Danio rerio Breast cancer anti-estrogen resistance protein 1 (bcar1)

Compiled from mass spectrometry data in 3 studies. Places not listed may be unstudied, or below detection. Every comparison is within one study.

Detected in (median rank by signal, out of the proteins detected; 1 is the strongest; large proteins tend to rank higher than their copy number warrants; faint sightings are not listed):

embryo | no. 2400 of 7700 (1 study)
larval trunk | no. 3200 of 6800 (1 study)
PAC2 cells | no. 4200 of 6400 (1 study)

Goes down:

day 28 (late stationary phase) vs day 4 (early exponential phase) — zebrafish PAC2 embryonic cell line cultured cells — 2x (n=3)
day 18 (early stationary phase) vs day 7 (mid-exponential phase) — zebrafish PAC2 embryonic cell line cultured cells — 1.6x (n=3)